Title: Conditioned medium of Mmp2-knockout versus wild-type mouse primary astrocytes

Primary astrocytes from newborn wild-type mice and from mice lacking matrix metalloproteinase 2 (MMP-2, a gelatinase) were kept overnight in serum-free medium, and the proteins released into the medium were compared. MMP-2 degrades basement membrane and matrix components and can shed proteins from the cell surface. Loss of MMP-2 would therefore be expected to leave some cleavage products out of the medium.

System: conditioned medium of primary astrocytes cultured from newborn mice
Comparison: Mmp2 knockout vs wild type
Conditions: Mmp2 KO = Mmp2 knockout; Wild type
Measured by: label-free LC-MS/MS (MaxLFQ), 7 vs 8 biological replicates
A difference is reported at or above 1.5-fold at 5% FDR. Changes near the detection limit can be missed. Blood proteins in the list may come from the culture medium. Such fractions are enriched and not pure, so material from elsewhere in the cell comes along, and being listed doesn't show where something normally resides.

Of 3421 proteins tested, 5 were higher and 6 lower in “Mmp2 KO” than in “Wild type”.

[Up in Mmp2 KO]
Hebp1 Heme-binding protein 1 | 3-fold, q=1e-07
Tnn Tenascin-N | 2.9-fold, q=0.006
Stc1 Stanniocalcin-1 | 1.7-fold, q=0.02
Lbp Lipopolysaccharide-binding protein | 1.6-fold, q=0.0006
C3 Complement C3 | 1.5-fold, q=0.002

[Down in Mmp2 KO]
Mmp2 72 kDa type IV collagenase | 360-fold, q=6e-10
Adss2 Adenylosuccinate synthetase isozyme 2 | 1.9-fold, q=4e-09
Trem2 Triggering receptor expressed on myeloid cells 2 | 1.8-fold, q=0.02
Igf2 Insulin-like growth factor 2 | 1.7-fold, q=0.008
Aldh1a2 Retinal dehydrogenase 2 | 1.5-fold, q=0.008
Sema7a Semaphorin-7A | 1.5-fold, q=0.04

MMP-2 itself is the most strongly reduced protein, which confirms the knockout. The other changes are modest, mostly under threefold. TREM2 is a microglial receptor, so its change may reflect how many microglia each primary culture contains rather than MMP-2 activity.